== GFP-N-WASP interaction partners in serum-starved mouse pancreatic cancer cells (15 min) ==

N-WASP is an actin nucleation-promoting factor that activates the Arp2/3 complex and is implicated here in chemotaxis toward lysophosphatidic acid (LPA). N-WASP-deficient pancreatic ductal adenocarcinoma cells from KPC mice (mutant Kras and p53) were stably re-transfected with GFP-tagged human N-WASP or with GFP alone. GFP-Trap pull-downs were compared after 15 minutes in serum-free medium without LPA.

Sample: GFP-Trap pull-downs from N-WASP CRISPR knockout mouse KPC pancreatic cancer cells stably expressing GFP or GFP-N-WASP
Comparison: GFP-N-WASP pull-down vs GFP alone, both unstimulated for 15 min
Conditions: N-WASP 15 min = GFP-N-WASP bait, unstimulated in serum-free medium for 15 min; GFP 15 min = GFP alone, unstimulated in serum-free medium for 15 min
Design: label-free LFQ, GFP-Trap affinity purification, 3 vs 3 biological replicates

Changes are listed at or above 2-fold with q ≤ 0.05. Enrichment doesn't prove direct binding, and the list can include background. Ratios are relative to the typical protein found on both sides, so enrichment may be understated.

Of 925 proteins tested, 25 were enriched.

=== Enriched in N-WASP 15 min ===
Wipf2 (WAS/WASL-interacting protein family member 2): 120-fold, 3/3 agree, q=0.0001; Memo1 (Protein MEMO1): 120-fold, 3/3 agree, q=0.04; Wasl (Actin nucleation-promoting factor WASL): 89-fold, 3/3 agree, q=0.0001; Wipf1 (WAS/WASL-interacting protein family member 1): 34-fold, 3/3 agree, q=0.0008; Arhgef7 (Rho guanine nucleotide exchange factor 7): 25-fold, 3/3 agree, q=0.02; Git1 (ARF GTPase-activating protein GIT1): 21-fold, 3/3 agree, q=0.05; Luc7l2 (Putative RNA-binding protein Luc7-like 2): 4.8-fold, 3/3 agree, q=0.02; Hdac8 (Histone deacetylase 8): 2.4-fold, 3/3 agree, q=0.05; Rpl18 (Large ribosomal subunit protein eL18): 2.3-fold, 3/3 agree, q=0.05; Rpl27 (Large ribosomal subunit protein eL27): 2.3-fold, 3/3 agree, q=0.05; Rpl5 (Large ribosomal subunit protein uL18): 2.3-fold, 3/3 agree, q=0.05; Rpl22 (Large ribosomal subunit protein eL22): 2.3-fold, 3/3 agree, q=0.05; Rpl34 (Large ribosomal subunit protein eL34): 2.3-fold, 3/3 agree, q=0.05; Rpl35 (Large ribosomal subunit protein uL29): 2.3-fold, 3/3 agree, q=0.05.
Rpl6 (Large ribosomal subunit protein eL6): 2.2-fold, 3/3 agree, q=0.05; Rpl7a (Large ribosomal subunit protein eL8): 2.2-fold, 3/3 agree, q=0.05; Rpl21 (Large ribosomal subunit protein eL21): 2.2-fold, 3/3 agree, q=0.05; Rpl8 (Large ribosomal subunit protein uL2): 2.2-fold, 3/3 agree, q=0.05; Rpl32 (Large ribosomal subunit protein eL32): 2.1-fold, 3/3 agree, q=0.05; Rpl4 (Large ribosomal subunit protein uL4): 2.1-fold, 3/3 agree, q=0.05; Eif2a (Eukaryotic translation initiation factor 2A): 2.1-fold, 3/3 agree, q=0.05; Rpl10a (Large ribosomal subunit protein uL1): 2.1-fold, 3/3 agree, q=0.05; Rpl23a (Large ribosomal subunit protein uL23): 2-fold, 3/3 agree, q=0.05.

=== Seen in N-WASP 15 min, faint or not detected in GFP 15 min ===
Nck2 (Cytoplasmic protein NCK2): 3/3 replicates; Trim35 (E3 ubiquitin-protein ligase TRIM35): 3/3 replicates.

The strongest partners are the WIP family proteins Wipf1 and Wipf2, which bind and stabilise N-WASP, and MEMO1, together with Nck2 and the beta-PIX (Arhgef7)–GIT1 complex. The bait appears as Wasl because human and mouse N-WASP share most peptides. The many large ribosomal subunit proteins are only about twofold enriched and are more likely nonspecific pull-down background than specific partners.